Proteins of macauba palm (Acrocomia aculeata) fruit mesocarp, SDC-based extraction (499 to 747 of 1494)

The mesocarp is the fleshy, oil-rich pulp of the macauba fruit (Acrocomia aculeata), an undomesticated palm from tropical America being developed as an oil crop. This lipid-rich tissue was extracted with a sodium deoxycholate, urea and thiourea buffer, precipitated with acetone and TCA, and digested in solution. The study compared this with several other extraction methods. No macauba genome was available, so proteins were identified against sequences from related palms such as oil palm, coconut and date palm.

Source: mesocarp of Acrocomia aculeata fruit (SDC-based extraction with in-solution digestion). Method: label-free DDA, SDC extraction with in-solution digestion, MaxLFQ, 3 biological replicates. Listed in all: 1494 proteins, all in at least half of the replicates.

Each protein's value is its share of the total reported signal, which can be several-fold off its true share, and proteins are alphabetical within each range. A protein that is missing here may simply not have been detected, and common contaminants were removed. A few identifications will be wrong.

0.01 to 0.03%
- B3TLP3 Translation elongation factor EF-1 beta chain from Elaeis guineensis
- CAT2 Catalase from Elaeis guineensis
- COCNU_01G011220 Piwi domain-containing protein from Cocos nucifera
- COCNU_01G011650 Enoyl-[acyl-carrier-protein] reductase from Cocos nucifera
- COCNU_01G016750 Putative carboxylesterase 17 from Cocos nucifera
- COCNU_01G019210 Subtilisin-like protease SBT1.9 from Cocos nucifera
- COCNU_02G004900 Linolenate hydroperoxide lyase, chloroplastic from Cocos nucifera
- COCNU_02G013060 Succinate dehydrogenase subunit 5, mitochondrial from Cocos nucifera
- COCNU_02G015710 Putative alpha-mannosidase from Cocos nucifera
- COCNU_03G003150 Glutamate decarboxylase from Cocos nucifera
- COCNU_03G004840 20 kDa chaperonin, chloroplastic from Cocos nucifera
- COCNU_03G014390 Lachrymatory-factor synthase from Cocos nucifera
- COCNU_04G004060 Protein LURP-one-related 15 from Cocos nucifera
- COCNU_04G006820 EF-hand calcium-binding protein from Cocos nucifera
- COCNU_04G013670 pyruvate decarboxylase from Cocos nucifera
- COCNU_06G017630 Serpin-ZXA from Cocos nucifera
- COCNU_07G012240 Malic enzyme from Cocos nucifera
- COCNU_07G015090 Aconitate hydratase from Cocos nucifera
- COCNU_08G010830 Protein SRC2 from Cocos nucifera
- COCNU_08G011260 3-ketoacyl-CoA thiolase 2, peroxisomal from Cocos nucifera
- COCNU_08G011570 Putative Cytochrome c1-1, heme protein, mitochondrial from Cocos nucifera
- COCNU_11G003990 quinol--cytochrome-c reductase from Cocos nucifera
- COCNU_11G010910 Aspartyl protease family protein from Cocos nucifera
- COCNU_13G000790 Isoflavone reductase-like protein from Cocos nucifera
- COCNU_13G006450 3-oxo-Delta(4,5)-steroid 5-beta-reductase from Cocos nucifera
- COCNU_14G002940 Elongation factor 2 from Cocos nucifera
- COCNU_14G005830 DNA damage-repair/toleration protein DRT102 from Cocos nucifera
- COCNU_14G011650 Pyruvate kinase from Cocos nucifera
- COCNU_15G003780 Prohibitin from Cocos nucifera
- COCNU_16G007570 30S ribosomal protein S8, chloroplastic from Cocos nucifera
- LOC103695678 Cysteine proteinase 1-like from Phoenix dactylifera
- LOC103696008 ATP-dependent Clp protease proteolytic subunit from Phoenix dactylifera
- LOC103698020 Polyphenol oxidase, chloroplastic-like from Phoenix dactylifera
- LOC103698955 Berberine bridge enzyme-like 23 from Phoenix dactylifera
- LOC103700800 26S proteasome regulatory subunit 7A from Phoenix dactylifera
- LOC103701870 Non-specific lipid-transfer protein 2-like from Phoenix dactylifera
- LOC103702136 Vicilin-like seed storage protein At2g28490 from Phoenix dactylifera
- LOC103702977 Isocitrate dehydrogenase from Phoenix dactylifera
- LOC103703437 Carboxypeptidase from Phoenix dactylifera
- LOC103704066 Alpha-1,4 glucan phosphorylase from Phoenix dactylifera
- LOC103704455 LYR motif-containing protein 4B from Phoenix dactylifera
- LOC103704635 Malic enzyme from Phoenix dactylifera
- LOC103704760 12-oxophytodienoate reductase 1-like from Phoenix dactylifera
- LOC103705082 2-isopropylmalate synthase from Phoenix dactylifera
- LOC103707488 Protein disulfide-isomerase from Phoenix dactylifera
- LOC103707845 Transmembrane emp24 domain-containing protein p24beta2-like from Phoenix dactylifera
- LOC103709054 60S ribosomal protein L30-like isoform X2 from Phoenix dactylifera
- LOC103710574 Glutelin type-D 1-like from Phoenix dactylifera
- LOC103710617 Protein TIC 22-like, chloroplastic from Phoenix dactylifera
- LOC103712918 pyridoxal kinase from Phoenix dactylifera
- LOC103715544 Biotin carboxylase from Phoenix dactylifera
- LOC103715800 Heat shock protein 83 from Phoenix dactylifera
- LOC103718519 1-aminocyclopropane-1-carboxylate oxidase 1-like from Phoenix dactylifera
- LOC103719418 FT-interacting protein 3-like from Phoenix dactylifera
- LOC103719433 Protease Do-like 1, chloroplastic from Phoenix dactylifera
- LOC103719824 Isocitrate dehydrogenase from Phoenix dactylifera
- LOC103720416 Superoxide dismutase from Phoenix dactylifera
- LOC103721779 UPF0664 stress-induced protein C29B12.11c from Phoenix dactylifera
- LOC105032364 Probable ascorbate-specific transmembrane electron transporter 1 from Elaeis guineensis
- LOC105032435 6-phosphogluconate dehydrogenase, decarboxylating from Elaeis guineensis
- LOC105033049 H(+)-exporting diphosphatase from Elaeis guineensis
- LOC105033179 Probable glucan endo-1,3-beta-glucosidase A6 from Elaeis guineensis
- LOC105033615 Uncharacterized protein LOC105033615 from Elaeis guineensis
- LOC105033921 Elongation factor 1-gamma 2 from Elaeis guineensis
- LOC105033962 Glucan endo-1,3-beta-glucosidase from Elaeis guineensis
- LOC105034280 40S ribosomal protein S19 from Elaeis guineensis
- LOC105034451 Probable carboxylesterase 15 from Elaeis guineensis
- LOC105034743 Probable carboxylesterase 15 from Elaeis guineensis
- LOC105034969 Pyruvate dehydrogenase E1 component subunit beta from Elaeis guineensis
- LOC105035054 carbamoyl-phosphate synthase (glutamine-hydrolyzing) from Elaeis guineensis
- LOC105035172 Protein CDI from Elaeis guineensis
- LOC105035264 Glucan endo-1,3-beta-glucosidase 8 from Elaeis guineensis
- LOC105035496 Protein DJ-1 homolog D from Elaeis guineensis
- LOC105035520 NADPH-dependent aldehyde reductase-like protein, chloroplastic from Elaeis guineensis
- LOC105036067 Heat shock 70 kDa protein 8 from Elaeis guineensis
- LOC105037431 subtilisin-like protease SBT1.9 from Elaeis guineensis
- LOC105037578 Protein IN2-1 homolog B isoform X1 from Elaeis guineensis
- LOC105037735 Uncharacterized protein LOC105037735 from Elaeis guineensis
- LOC105038488 Carboxyvinyl-carboxyphosphonate phosphorylmutase, chloroplastic from Elaeis guineensis
- LOC105038672 3-oxoacyl-[acyl-carrier-protein] reductase from Elaeis guineensis
- LOC105038943 glycerophosphodiester phosphodiesterase from Elaeis guineensis
- LOC105039117 Pyruvate dehydrogenase E1 component subunit alpha from Elaeis guineensis
- LOC105039698 Polygalacturonase QRT3 from Elaeis guineensis
- LOC105039833 Protein RALF-like 33 from Elaeis guineensis
- LOC105040545 phosphoribosylaminoimidazole carboxylase from Elaeis guineensis
- LOC105040620 14-3-3-like protein D isoform X2 from Elaeis guineensis
- LOC105041610 Glycosyltransferase from Elaeis guineensis
- LOC105042097 phosphoglucomutase (alpha-D-glucose-1,6-bisphosphate-dependent) from Elaeis guineensis
- LOC105042287 Cysteine synthase from Elaeis guineensis
- LOC105042806 Bifunctional epoxide hydrolase 2 from Elaeis guineensis
- LOC105042882 tripeptidyl-peptidase II from Elaeis guineensis
- LOC105042908 serine O-acetyltransferase from Elaeis guineensis
- LOC105043688 Probable quinone oxidoreductase from Elaeis guineensis
- LOC105044732 [acyl-carrier-protein] S-malonyltransferase from Elaeis guineensis
- LOC105044854 V-type proton ATPase subunit E from Elaeis guineensis
- LOC105045006 ATP citrate synthase from Elaeis guineensis
- LOC105045129 Polyphenol oxidase, chloroplastic from Elaeis guineensis
- LOC105045266 Probable esterase PIR7A from Elaeis guineensis
- LOC105045851 Clathrin heavy chain from Elaeis guineensis
- LOC105045990 Vacuolar-sorting receptor 1 isoform X1 from Elaeis guineensis
- LOC105046779 glutathione transferase from Elaeis guineensis
- LOC105046898 Thiamine thiazole synthase, chloroplastic from Elaeis guineensis
- LOC105047024 26S proteasome regulatory subunit S10B homolog B from Elaeis guineensis
- LOC105048493 phosphoglucomutase (alpha-D-glucose-1,6-bisphosphate-dependent) from Elaeis guineensis
- LOC105048551 Aspartic proteinase oryzasin-1 isoform X1 from Elaeis guineensis
- LOC105048624 Ras-related protein RABH1e from Elaeis guineensis
- LOC105049276 Cytochrome P450 CYP73A100 from Elaeis guineensis
- LOC105050141 40S ribosomal protein S16 from Elaeis guineensis
- LOC105051365 Stromal 70 kDa heat shock-related protein, chloroplastic from Elaeis guineensis
- LOC105051494 60S ribosomal protein L5 from Elaeis guineensis
- LOC105051918 Serine/threonine-protein kinase SAPK7 from Elaeis guineensis
- LOC105051950 40S ribosomal protein S10-1 from Elaeis guineensis
- LOC105052538 Glyoxysomal fatty acid beta-oxidation multifunctional protein MFP-a from Elaeis guineensis
- LOC105052912 Uncharacterized protein At4g06744 from Elaeis guineensis
- LOC105053008 Stromal 70 kDa heat shock-related protein, chloroplastic from Elaeis guineensis
- LOC105053060 20 kDa chaperonin, chloroplastic from Elaeis guineensis
- LOC105053190 Probable peroxygenase 5 from Elaeis guineensis
- LOC105053337 Thioredoxin H1 from Elaeis guineensis
- LOC105053460 adenylate kinase from Elaeis guineensis
- LOC105054405 Probable aldehyde dehydrogenase isoform X1 from Elaeis guineensis
- LOC105054782 Hypersensitive-induced response protein 4 isoform X1 from Elaeis guineensis
- LOC105054827 acetyl-CoA carboxytransferase from Elaeis guineensis
- LOC105054924 UMP-CMP kinase from Elaeis guineensis
- LOC105055201 1,4-alpha-glucan branching enzyme from Elaeis guineensis
- LOC105055771 S-(hydroxymethyl)glutathione dehydrogenase from Elaeis guineensis
- LOC105056553 30S ribosomal protein S4, chloroplastic from Elaeis guineensis
- LOC105056781 Small heat shock protein, chloroplastic isoform X2 from Elaeis guineensis
- LOC105057079 Carboxypeptidase from Elaeis guineensis
- LOC105057264 Transcription factor Pur-alpha 1 isoform X1 from Elaeis guineensis
- LOC105057698 Superoxide dismutase from Elaeis guineensis
- LOC105057910 serine--tRNA ligase from Elaeis guineensis
- LOC105058024 aspartate-semialdehyde dehydrogenase from Elaeis guineensis
- LOC105058227 Mitochondrial phosphate carrier protein 3, mitochondrial from Elaeis guineensis
- LOC105058494 peptidylprolyl isomerase from Elaeis guineensis
- LOC105058926 Coatomer subunit delta from Elaeis guineensis
- LOC105059108 RuBisCO large subunit-binding protein subunit alpha isoform X2 from Elaeis guineensis
- LOC105059480 Monodehydroascorbate reductase 5, chlorplastic isoform X1 from Elaeis guineensis
- LOC105059758 ATP citrate synthase from Elaeis guineensis
- LOC105060178 Leucine aminopeptidase 2, chloroplastic from Elaeis guineensis
- LOC105060382 transaldolase from Elaeis guineensis
- LOC120103743 Translationally-controlled tumor protein homolog isoform X1 from Phoenix dactylifera
- LOC120107220 glutathione transferase from Phoenix dactylifera
- LSM3 U6 snRNA-associated Sm-like protein LSm3 from Cocos nucifera
- MPBQ-MT 2-methyl-6-phytylbenzoquinol methyltransferase from Chamaerops humilis
- sad Acyl-[acyl-carrier-protein] desaturase from Elaeis oleifera

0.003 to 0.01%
- CAP L-ascorbate peroxidase from Elaeis oleifera
- COCNU_01G007240 Selenoprotein O from Cocos nucifera
- COCNU_01G011490 Polygalacturonase inhibitor from Cocos nucifera
- COCNU_01G017720 Uricase from Cocos nucifera
- COCNU_02G018820 Germin-like protein from Cocos nucifera
- COCNU_02G019960 Cell wall hydroxyproline-rich glycoprotein from Cocos nucifera
- COCNU_04G002180 oxoglutarate dehydrogenase (succinyl-transferring) from Cocos nucifera
- COCNU_04G003670 Ferritin from Cocos nucifera
- COCNU_04G010030 REF/SRPP-like protein from Cocos nucifera
- COCNU_04G013520 Peptide-N4-(N-acetyl-beta-glucosaminyl)asparagine amidase A from Cocos nucifera
- COCNU_06G001360 Embryo-abundant protein EMB-like from Cocos nucifera
- COCNU_07G001560 EF-hand domain-containing protein from Cocos nucifera
- COCNU_07G015400 ATP-dependent Clp protease proteolytic subunit from Cocos nucifera
- COCNU_08G002460 Eukaryotic peptide chain release factor GTP-binding subunit ERF3A from Cocos nucifera
- COCNU_08G003520 MI domain-containing protein from Cocos nucifera
- COCNU_08G005460 RuBisCO large subunit-binding protein subunit beta, chloroplastic from Cocos nucifera
- COCNU_09G001210 Uncharacterized protein from Cocos nucifera
- COCNU_09G007090 Stem-specific protein TSJT1 from Cocos nucifera
- COCNU_10G006800 Carboxylesterase 1 from Cocos nucifera
- COCNU_11G001970 Programmed cell death protein 4 from Cocos nucifera
- COCNU_11G012040 Cinnamoyl-CoA reductase 1 from Cocos nucifera
- COCNU_12G001000 Putative LRR receptor-like serine/threonine-protein kinase from Cocos nucifera
- COCNU_14G000780 Aldehyde dehydrogenase family 2 member C4 from Cocos nucifera
- LOC103696892 Leucine-rich repeat extensin-like protein 3 from Phoenix dactylifera
- LOC103704080 Protein SSUH2 homolog from Phoenix dactylifera
- LOC103706132 Amine oxidase from Phoenix dactylifera
- LOC103706634 CDP-diacylglycerol--glycerol-3-phosphate 3-phosphatidyltransferase 2-like isoform X2 from Phoenix dactylifera
- LOC103710562 40S ribosomal protein S20-1 from Phoenix dactylifera
- LOC103712645 Universal stress protein PHOS32 isoform X2 from Phoenix dactylifera
- LOC103713662 Lysosomal Pro-X carboxypeptidase-like from Phoenix dactylifera
- LOC103713833 60S acidic ribosomal protein P0 from Phoenix dactylifera
- LOC103714234 NADP-dependent glyceraldehyde-3-phosphate dehydrogenase from Phoenix dactylifera
- LOC103715881 Probable ATP synthase 24 kDa subunit, mitochondrial from Phoenix dactylifera
- LOC103716866 Guanine nucleotide-binding protein subunit beta-like protein A from Phoenix dactylifera
- LOC103718137 pyruvate decarboxylase from Phoenix dactylifera
- LOC103721886 Probable 3-hydroxyisobutyrate dehydrogenase-like 1, mitochondrial from Phoenix dactylifera
- LOC103722921 Small heat shock protein, chloroplastic from Phoenix dactylifera
- LOC105032219 DnaJ homolog subfamily B member 13 from Elaeis guineensis
- LOC105032393 Selenium-binding protein 1 isoform X2 from Elaeis guineensis
- LOC105032596 Mitochondrial import inner membrane translocase subunit from Elaeis guineensis
- LOC105033300 inorganic diphosphatase from Elaeis guineensis
- LOC105033313 protein RETICULATA-RELATED 3, chloroplastic-like from Elaeis guineensis
- LOC105033410 4-hydroxy-3-methylbut-2-en-1-yl diphosphate synthase (Ferredoxin), chloroplastic from Elaeis guineensis
- LOC105033970 Phospholipase D from Elaeis guineensis
- LOC105034409 E1 ubiquitin-activating enzyme from Elaeis guineensis
- LOC105035371 Fructokinase-1 from Elaeis guineensis
- LOC105037433 Monooxygenase 3-like from Elaeis guineensis
- LOC105038136 Uncharacterized protein LOC105038136 isoform X1 from Elaeis guineensis
- LOC105038596 Uncharacterized protein LOC105038596 from Elaeis guineensis
- LOC105039365 Glucan endo-1,3-beta-glucosidase 6 from Elaeis guineensis
- LOC105039512 Bifunctional aspartokinase/homoserine dehydrogenase 1, chloroplastic from Elaeis guineensis
- LOC105039550 Nudix hydrolase 3 from Elaeis guineensis
- LOC105039662 Plasma membrane ATPase from Elaeis guineensis
- LOC105040424 PRA1 family protein from Elaeis guineensis
- LOC105040679 Protein DJ-1 homolog B from Elaeis guineensis
- LOC105040884 Plasma membrane-associated cation-binding protein 1 from Elaeis guineensis
- LOC105040979 homogentisate 1,2-dioxygenase from Elaeis guineensis
- LOC105041005 Chalcone synthase from Elaeis guineensis
- LOC105041661 40S ribosomal protein S27 from Elaeis guineensis
- LOC105041894 Activator of 90 kDa heat shock protein ATPase homolog from Elaeis guineensis
- LOC105041902 Glutamate decarboxylase from Elaeis guineensis
- LOC105042108 Dihydropyrimidine dehydrogenase (NADP(+)), chloroplastic from Elaeis guineensis
- LOC105042244 Lactoylglutathione lyase from Elaeis guineensis
- LOC105042525 ATP-dependent Clp protease proteolytic subunit from Elaeis guineensis
- LOC105042706 Small heat shock protein, chloroplastic isoform X1 from Elaeis guineensis
- LOC105042733 Serine hydroxymethyltransferase from Elaeis guineensis
- LOC105043653 T-complex protein 1 subunit alpha from Elaeis guineensis
- LOC105043800 Beta-amylase from Elaeis guineensis
- LOC105043919 Inosine-5'-monophosphate dehydrogenase from Elaeis guineensis
- LOC105044637 40S ribosomal protein S26 from Elaeis guineensis
- LOC105044954 Glucose-6-phosphate 1-dehydrogenase from Elaeis guineensis
- LOC105045416 Quinone oxidoreductase PIG3 from Elaeis guineensis
- LOC105045664 Glucan endo-1,3-beta-glucosidase from Elaeis guineensis
- LOC105046110 Mitochondrial import receptor subunit TOM40-1 from Elaeis guineensis
- LOC105046237 Non-specific phospholipase C1 from Elaeis guineensis
- LOC105046539 Outer envelope pore protein 24A, chloroplastic from Elaeis guineensis
- LOC105046654 ATP synthase subunit gamma, mitochondrial isoform X2 from Elaeis guineensis
- LOC105046862 Probable nucleoredoxin 2 from Elaeis guineensis
- LOC105047670 Vacuolar proton pump subunit B from Elaeis guineensis
- LOC105048760 Leucine-rich repeat extensin-like protein 5 from Elaeis guineensis
- LOC105049031 Metacaspase-5 from Elaeis guineensis
- LOC105049274 Biotin carboxylase from Elaeis guineensis
- LOC105050474 Citrate synthase from Elaeis guineensis
- LOC105051571 Protein TRIGALACTOSYLDIACYLGLYCEROL 5, chloroplastic from Elaeis guineensis
- LOC105052320 26S proteasome regulatory subunit 6B homolog from Elaeis guineensis
- LOC105052500 methenyltetrahydrofolate cyclohydrolase from Elaeis guineensis
- LOC105052850 Ribose-phosphate pyrophosphokinase 4 from Elaeis guineensis
- LOC105053154 Flavonoid 3',5'-hydroxylase from Elaeis guineensis
- LOC105053193 Endoplasmic reticulum transmembrane protein from Elaeis guineensis
- LOC105053234 Aspartic proteinase NANA, chloroplast-like from Elaeis guineensis
- LOC105053479 Protein STRICTOSIDINE SYNTHASE-LIKE 3 from Elaeis guineensis
- LOC105054031 Beta-ureidopropionase isoform X1 from Elaeis guineensis
- LOC105056255 Uncharacterized protein LOC105056255 from Elaeis guineensis
- LOC105057453 Sucrose synthase from Elaeis guineensis
- LOC105057459 Dihydrolipoamide acetyltransferase component of pyruvate dehydrogenase complex from Elaeis guineensis
- LOC105058086 Glycine-rich RNA-binding protein blt801 from Elaeis guineensis
- LOC105058113 Alpha-1,4 glucan phosphorylase from Elaeis guineensis
- LOC105058737 60S ribosomal protein L11 from Elaeis guineensis
- LOC105059938 NPL4-like protein from Elaeis guineensis
- LOC105060529 indole-3-glycerol-phosphate synthase from Elaeis guineensis
- LOC120104692 Beta-galactosidase from Phoenix dactylifera
- LOC120105981 tripeptidyl-peptidase II from Phoenix dactylifera
- LOC120107693 Fructose-bisphosphate aldolase from Phoenix dactylifera
- Q94BM5 Eukaryotic translation initiation factor 4A-1 from Elaeis oleifera